Igfbp3, Insulin-like growth factor-binding protein 3, Rattus norvegicus

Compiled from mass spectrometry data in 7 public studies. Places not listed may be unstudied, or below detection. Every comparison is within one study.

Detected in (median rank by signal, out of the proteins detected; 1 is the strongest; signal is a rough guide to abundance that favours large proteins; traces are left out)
* INS-1E cells; no. 270 of 10000 (1 study)
* cerebrospinal fluid; no. 370 of 730 (2 studies, 120 to 610)
* neurointermediate lobe of pituitary; no. 3400 of 7000 (1 study)
* left atrium; no. 3800 of 5600 (1 study)
* right atrium; no. 3900 of 5700 (1 study)

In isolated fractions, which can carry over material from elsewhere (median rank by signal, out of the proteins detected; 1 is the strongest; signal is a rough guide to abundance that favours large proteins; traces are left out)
* INS-1E cells, membranes; no. 110 of 9300 (1 study)
* INS-1E cells, nucleus; no. 1300 of 9300 (1 study)
* INS-1E cells, cytoplasm; no. 1200 of 6800 (1 study)

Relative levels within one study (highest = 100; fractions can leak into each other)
* fractions of INS-1E cells: membranes 100, whole 42, cytoplasm 11, nucleus 10

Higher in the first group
* lung tissue of rats; 3 h after oleic acid vs before treatment: 4.6-fold (n=3)
* lung tissue of rats; 6 h after oleic acid vs before treatment: 3.8-fold (n=3)

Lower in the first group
* blood serum of adult rats; Walker 256 tumour-bearing vs healthy control, both sedentary: 2.7-fold (n=5)
* blood serum of adult rats; trained Walker 256 tumour-bearing vs healthy sedentary control: 2.6-fold (n=5)

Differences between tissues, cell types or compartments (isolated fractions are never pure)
* Rattus norvegicus INS-1E cells; cytoplasm vs total lysate: 5.7-fold lower (n=3)
* Rattus norvegicus INS-1E cells; membrane fraction vs total lysate: 1.9-fold higher (n=3)
* Rattus norvegicus INS-1E cells; nucleus vs total lysate: 4.1-fold lower (n=3)